== Danio rerio p3h1 – procollagen-proline 3-dioxygenase [A0A0R4I9E8] ==

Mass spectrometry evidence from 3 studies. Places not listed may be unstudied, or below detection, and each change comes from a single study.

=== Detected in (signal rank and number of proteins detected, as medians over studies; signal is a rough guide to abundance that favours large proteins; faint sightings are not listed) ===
• larval trunk | no. 1300 of 5700 (1 study)
• embryo | no. 3100 of 7700 (1 study)
• PAC2 cells | no. 3600 of 6400 (1 study)

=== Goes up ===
• zebrafish PAC2 embryonic cell line cultured cells; day 14 (stationary phase) vs day 8 (exponential phase): 1.8× (n=4)
• zebrafish PAC2 embryonic cell line cultured cells; day 28 (late stationary phase) vs day 4 (early exponential phase): 3.9× (n=3)
• zebrafish PAC2 embryonic cell line cultured cells; day 18 (early stationary phase) vs day 7 (mid-exponential phase): 3× (n=3)